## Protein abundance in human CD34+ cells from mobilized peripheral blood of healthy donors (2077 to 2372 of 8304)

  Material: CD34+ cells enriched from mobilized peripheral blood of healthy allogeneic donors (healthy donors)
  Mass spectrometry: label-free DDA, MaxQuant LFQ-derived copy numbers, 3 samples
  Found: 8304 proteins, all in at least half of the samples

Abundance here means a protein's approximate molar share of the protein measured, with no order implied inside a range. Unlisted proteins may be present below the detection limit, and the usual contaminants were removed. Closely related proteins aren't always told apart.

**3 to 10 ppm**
AASDHPPT (L-aminoadipate-semialdehyde dehydrogenase-phosphopantetheinyl transferase); ABCF1 (ATP-binding cassette sub-family F member 1); ABI1 (Abl interactor 1); ABRAXAS2 (BRISC complex subunit Abraxas 2); ACSL1 (Long-chain-fatty-acid--CoA ligase 1); ACTL6B (Actin-like protein 6B); ALDH3A2 (Aldehyde dehydrogenase family 3 member A2); AMZ2 (Archaemetzincin-2).
ANPEP (Aminopeptidase N); AP1G1 (AP-1 complex subunit gamma-1); APOBEC3C (DNA dC->dU-editing enzyme APOBEC-3C); APOBR (Apolipoprotein B receptor); ARHGAP45 (Rho GTPase-activating protein 45); ARHGEF7 (Rho guanine nucleotide exchange factor 7); ARL2 (ADP-ribosylation factor-like protein 2); ARL6IP4 (ADP-ribosylation factor-like protein 6-interacting protein 4).
ASPH (Aspartyl/asparaginyl beta-hydroxylase); ATAD3C (ATPase family AAA domain-containing protein 3C); ATP6V1H (V-type proton ATPase subunit H); ATXN2L (Ataxin-2-like protein); AZU1 (Azurocidin); BCL7C (B-cell CLL/lymphoma 7 protein family member C); BLOC1S1 (Biogenesis of lysosome-related organelles complex 1 subunit 1); BTK (Tyrosine-protein kinase BTK).
BYSL (Bystin); C11orf98 (Uncharacterized protein C11orf98); C8orf82 (UPF0598 protein C8orf82); CARD19 (Caspase recruitment domain-containing protein 19); CARS1 (Cysteine--tRNA ligase, cytoplasmic); CASP8 (Caspase-8); CAVIN2 (Caveolae-associated protein 2); CCDC12 (Coiled-coil domain-containing protein 12).
CCDC25 (Coiled-coil domain-containing protein 25); CCDC47 (PAT complex subunit CCDC47); CD14 (Monocyte differentiation antigen CD14); CD63 (CD63 antigen); CDC40 (Pre-mRNA-processing factor 17); CDK2 (Cyclin-dependent kinase 2); CDK5RAP3 (CDK5 regulatory subunit-associated protein 3); CDKN2AIPNL (CDKN2AIP N-terminal-like protein).
CETN2 (Centrin-2); CFDP1 (Craniofacial development protein 1); CHD1L (Chromodomain-helicase-DNA-binding protein 1-like); CHERP (Calcium homeostasis endoplasmic reticulum protein); CHMP1A (Charged multivesicular body protein 1a); CHTOP (Chromatin target of PRMT1 protein); CMC4 (Cx9C motif-containing protein 4); CNOT9 (CCR4-NOT transcription complex subunit 9).
COMMD10 (COMM domain-containing protein 10); COMMD3 (COMM domain-containing protein 3); COPS8 (COP9 signalosome complex subunit 8); COQ5 (2-methoxy-6-polyprenyl-1,4-benzoquinol methylase, mitochondrial); CPSF3 (Cleavage and polyadenylation specificity factor subunit 3); CUL4A (Cullin-4A); CWF19L1 (CWF19-like protein 1); DCTN6 (Dynactin subunit 6).
DCUN1D1 (DCN1-like protein 1); DDI2 (Protein DDI1 homolog 2); DHODH (Dihydroorotate dehydrogenase (quinone), mitochondrial); DIMT1 (Dimethyladenosine transferase); DMAC2L (ATP synthase subunit s, mitochondrial); DNAJA3 (DnaJ homolog subfamily A member 3, mitochondrial); DNAJC7 (DnaJ homolog subfamily C member 7); DOCK8 (Dedicator of cytokinesis protein 8).
DOK3 (Docking protein 3); EDC4 (Enhancer of mRNA-decapping protein 4); EEFSEC (Selenocysteine-specific elongation factor); EHD3 (EH domain-containing protein 3); EIF2B3 (Translation initiation factor eIF2B subunit gamma); EIF5B (Eukaryotic translation initiation factor 5B); ELF1 (ETS-related transcription factor Elf-1); EPB41 (Protein 4.1).
EPS15L1 (Epidermal growth factor receptor substrate 15-like 1); EXOSC3 (Exosome complex component RRP40); FCN1 (Ficolin-1); FIP1L1 (Pre-mRNA 3'-end-processing factor FIP1); FLYWCH2 (FLYWCH family member 2); FRG1 (Protein FRG1); FTSJ3 (pre-rRNA 2'-O-ribose RNA methyltransferase FTSJ3); FXR1 (RNA-binding protein FXR1).
GAA (Lysosomal alpha-glucosidase); GFM1 (Elongation factor G, mitochondrial); GIT2 (ARF GTPase-activating protein GIT2); GNA12 (Guanine nucleotide-binding protein subunit alpha-12); GNL1 (Guanine nucleotide-binding protein-like 1); GNPDA1 (Glucosamine-6-phosphate deaminase 1); GNPNAT1 (Glucosamine 6-phosphate N-acetyltransferase); GPD1L (Glycerol-3-phosphate dehydrogenase 1-like protein).
GPX7 (Glutathione peroxidase 7); GRPEL1 (GrpE protein homolog 1, mitochondrial); GSTZ1 (Maleylacetoacetate isomerase); GUSB (Beta-glucuronidase); HAAO (3-hydroxyanthranilate 3,4-dioxygenase); HDAC2 (Histone deacetylase 2); HDLBP (Vigilin); HLA-DPB1 (HLA class II histocompatibility antigen, DP beta 1 chain).
HMBS (Porphobilinogen deaminase); HNRNPLL (Heterogeneous nuclear ribonucleoprotein L-like); HUWE1 (E3 ubiquitin-protein ligase HUWE1); IDH3G (Isocitrate dehydrogenase [NAD] subunit gamma, mitochondrial); IFI35 (Interferon-induced 35 kDa protein); IFITM3 (Interferon-induced transmembrane protein 3); IFT25 (Intraflagellar transport protein 25 homolog); ISCU (Iron-sulfur cluster assembly enzyme ISCU).
KIAA1143 (Uncharacterized protein KIAA1143); KPNA3 (Importin subunit alpha-4); KYAT3 (Kynurenine--oxoglutarate transaminase 3); LAMTOR4 (Ragulator complex protein LAMTOR4); LARP1 (La-related protein 1); LRCH4 (Leucine-rich repeat and calponin homology domain-containing protein 4); LSM1 (U6 snRNA-associated Sm-like protein LSm1); LSM12 (Protein LSM12).
LYRM7 (Complex III assembly factor LYRM7); MAGT1 (Dolichyl-diphosphooligosaccharide--protein glycosyltransferase subunit MAGT1); MAN2B1 (Lysosomal alpha-mannosidase); MAPKAPK3 (MAP kinase-activated protein kinase 3); MBD3 (Methyl-CpG-binding domain protein 3); MEPCE (7SK snRNA methylphosphate capping enzyme); MRPL18 (Large ribosomal subunit protein uL18m); MRPL19 (Large ribosomal subunit protein bL19m).
MRPL38 (Large ribosomal subunit protein mL38); MRPL45 (Large ribosomal subunit protein mL45); MRPL46 (Large ribosomal subunit protein mL46); MRPL54 (Large ribosomal subunit protein mL54); MRPL55 (Large ribosomal subunit protein mL55); MRPS10 (Small ribosomal subunit protein uS10m); MRPS17 (Small ribosomal subunit protein uS17m); MRPS18A (Large ribosomal subunit protein mL66).
MRPS25 (Small ribosomal subunit protein mS25); MRPS26 (Small ribosomal subunit protein mS26); MRPS31 (Small ribosomal subunit protein mS31); MRPS35 (Small ribosomal subunit protein mS35); MRPS9 (Small ribosomal subunit protein uS9m); MT1G (Metallothionein-1G); MTA1 (Metastasis-associated protein MTA1); MTURN (Maturin).
MYO1F (Unconventional myosin-If); NAAA (N-acylethanolamine-hydrolyzing acid amidase); NARS2 (Asparaginyl-tRNA synthetase); NCBP1 (Nuclear cap-binding protein subunit 1); NCK1 (SH2/SH3 adapter protein NCK1); NCOA5 (Nuclear receptor coactivator 5); NDUFB2 (NADH dehydrogenase [ubiquinone] 1 beta subcomplex subunit 2, mitochondrial); NELFB (Negative elongation factor B).
NELFCD (Negative elongation factor C/D); NELFE (Negative elongation factor E); NFE2 (Transcription factor NF-E2 45 kDa subunit); NFKB1 (Nuclear factor NF-kappa-B p105 subunit); NIF3L1 (NIF3-like protein 1); NMNAT1 (Nicotinamide/nicotinic acid mononucleotide adenylyltransferase 1); NMT1 (Glycylpeptide N-tetradecanoyltransferase 1); NPLOC4 (Nuclear protein localization protein 4 homolog).
NQO2 (Ribosyldihydronicotinamide dehydrogenase [quinone]); NSDHL (Sterol-4-alpha-carboxylate 3-dehydrogenase, decarboxylating); NUBP1 (Cytosolic Fe-S cluster assembly factor NUBP1); NUP107 (Nuclear pore complex protein Nup107); NUP35 (Nucleoporin NUP35); NUP85 (Nuclear pore complex protein Nup85); NUP88 (Nuclear pore complex protein Nup88); OAS3 (2'-5'-oligoadenylate synthase 3).
OGFR (Opioid growth factor receptor); OSBP (Oxysterol-binding protein 1); PAK3 (Serine/threonine-protein kinase PAK 3); PARN (Poly(A)-specific ribonuclease PARN); PDCD11 (Protein RRP5 homolog); PDCL3 (Phosducin-like protein 3); PDIA5 (Protein disulfide-isomerase A5); PEPD (Xaa-Pro dipeptidase).
PEX11B (Peroxisomal membrane protein 11B); PGM5 (Phosphoglucomutase-like protein 5); PHF6 (PHD finger protein 6); PICALM (Phosphatidylinositol-binding clathrin assembly protein); PKN1 (Serine/threonine-protein kinase N1); PLCG2 (1-phosphatidylinositol 4,5-bisphosphate phosphodiesterase gamma-2); PMM2 (Phosphomannomutase 2); PNPT1 (Polyribonucleotide nucleotidyltransferase 1, mitochondrial).
POLD1 (DNA polymerase delta catalytic subunit); POLD2 (DNA polymerase delta subunit 2); POLDIP3 (Polymerase delta-interacting protein 3); POLR1C (DNA-directed RNA polymerases I and III subunit RPAC1); POLR2J (DNA-directed RNA polymerase II subunit RPB11-a); PPP1CB (Serine/threonine-protein phosphatase PP1-beta catalytic subunit); PPP2R2A (Serine/threonine-protein phosphatase 2A 55 kDa regulatory subunit B alpha isoform); PPP4R2 (Serine/threonine-protein phosphatase 4 regulatory subunit 2).
PPP6C (Serine/threonine-protein phosphatase 6 catalytic subunit); PRAF2 (PRA1 family protein 2); PRRC1 (Protein PRRC1); PRXL2A (Peroxiredoxin-like 2A); PSMG1 (Proteasome assembly chaperone 1); PSMG2 (Proteasome assembly chaperone 2); PSTPIP2 (Proline-serine-threonine phosphatase-interacting protein 2); PTPN7 (Tyrosine-protein phosphatase non-receptor type 7).
PURA (Transcriptional activator protein Pur-alpha); PYGB (Glycogen phosphorylase, brain form); RAB13 (Ras-related protein Rab-13); RAB37 (Ras-related protein Rab-37); RAB5B (Ras-related protein Rab-5B); RAB9A (Ras-related protein Rab-9A); RAC1 (Ras-related C3 botulinum toxin substrate 1); RALB (Ras-related protein Ral-B).
RANBP2 (E3 SUMO-protein ligase RanBP2); RBBP5 (Retinoblastoma-binding protein 5); RBM10 (RNA-binding protein 10); RBM26 (RNA-binding protein 26); RBPMS (RNA-binding protein with multiple splicing); RFLNB (Refilin-B); RIC8A (Chaperone Ric-8A); RNMT (mRNA cap guanine-N(7) methyltransferase).
SACM1L (Phosphatidylinositol-3-phosphatase SAC1); SCAMP2 (Secretory carrier-associated membrane protein 2); SCFD1 (Sec1 family domain-containing protein 1); SEC24C (Protein transport protein Sec24C); SEH1L (Nucleoporin SEH1); SH3GL1 (Endophilin-A2); SH3KBP1 (SH3 domain-containing kinase-binding protein 1); SIN3A (Paired amphipathic helix protein Sin3a).
SLC25A13 (Electrogenic aspartate/glutamate antiporter SLC25A13, mitochondrial); SLK (STE20-like serine/threonine-protein kinase); SMAP2 (Stromal membrane-associated protein 2); SMC2 (Structural maintenance of chromosomes protein 2); SMCHD1 (Structural maintenance of chromosomes flexible hinge domain-containing protein 1); SP100 (Nuclear autoantigen Sp-100); SRPRA (Signal recognition particle receptor subunit alpha); STAG2 (Cohesin subunit SA-2).
STIM1 (Stromal interaction molecule 1); STK25 (Serine/threonine-protein kinase 25); SULT1A1 (Sulfotransferase 1A1); SUPT5H (Transcription elongation factor SPT5); SYMPK (Symplekin); TAP1 (Antigen peptide transporter 1); TAPBP (Tapasin); TARS2 (Threonine--tRNA ligase, mitochondrial).
TATDN1 (Deoxyribonuclease TATDN1); TBC1D13 (TBC1 domain family member 13); TBC1D5 (TBC1 domain family member 5); TBL3 (Transducin beta-like protein 3); TERF2 (Telomeric repeat-binding factor 2); TEX10 (Testis-expressed protein 10); THEMIS2 (Protein THEMIS2); THOC7 (THO complex subunit 7).
THTPA (Thiamine-triphosphatase); TMA16 (Translation machinery-associated protein 16); TMED4 (Transmembrane emp24 domain-containing protein 4); TMX4 (Thioredoxin-related transmembrane protein 4); TOR4A (Torsin-4A); TPM1 (Tropomyosin alpha-1 chain); TPRKB (EKC/KEOPS complex subunit TPRKB); TRAPPC1 (Trafficking protein particle complex subunit 1).
TRAPPC4 (Trafficking protein particle complex subunit 4); TRIM22 (E3 ubiquitin-protein ligase TRIM22); TTR (Transthyretin); TXNRD2 (Thioredoxin reductase 2, mitochondrial); UNC45A (Protein unc-45 homolog A); USP10 (Ubiquitin carboxyl-terminal hydrolase 10); USP15 (Ubiquitin carboxyl-terminal hydrolase 15); UTP3 (Something about silencing protein 10).
VAV1 (Proto-oncogene vav); VKORC1 (Vitamin K epoxide reductase complex subunit 1); VMA21 (Vacuolar ATPase assembly integral membrane protein VMA21); WASHC3 (WASH complex subunit 3); WBP11 (WW domain-binding protein 11); XRCC1 (DNA repair protein XRCC1); YES1 (Tyrosine-protein kinase Yes); YLPM1 (YLP motif-containing protein 1).
ZNF326 (DBIRD complex subunit ZNF326); ZPR1 (Zinc finger protein ZPR1).

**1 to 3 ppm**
ARHGAP9 (Rho GTPase-activating protein 9); ATP6V1D (V-type proton ATPase subunit D); BABAM2 (BRISC and BRCA1-A complex member 2); CCDC22 (Coiled-coil domain-containing protein 22); CD47 (Leukocyte surface antigen CD47); CDK1 (Cyclin-dependent kinase 1); CIAO1 (Probable cytosolic iron-sulfur protein assembly protein CIAO1); COMMD6 (COMM domain-containing protein 6); COQ8A (Atypical kinase COQ8A, mitochondrial); CORO1B (Coronin-1B); CRIP2 (Cysteine-rich protein 2); EXOSC5 (Exosome complex component RRP46); GYG1 (Glycogenin-1); HMOX2 (Heme oxygenase 2); HSPA14 (Heat shock 70 kDa protein 14).
KLC1 (Kinesin light chain 1); LGALS3BP (Galectin-3-binding protein); MPV17 (Mitochondrial inner membrane protein Mpv17); MRPL20 (Large ribosomal subunit protein bL20m); MTFR1L (Mitochondrial fission regulator 1-like); NUDT16L1 (Tudor-interacting repair regulator protein); PDE12 (2',5'-phosphodiesterase 12); POLR1F (DNA-directed RNA polymerase I subunit RPA43); RAB8B (Ras-related protein Rab-8B); RDH13 (Retinol dehydrogenase 13); SYNGR1 (Synaptogyrin-1); TFRC (Transferrin receptor protein 1); TMED1 (Transmembrane emp24 domain-containing protein 1); TUBB6 (Tubulin beta-6 chain); VPS28 (Vacuolar protein sorting-associated protein 28 homolog).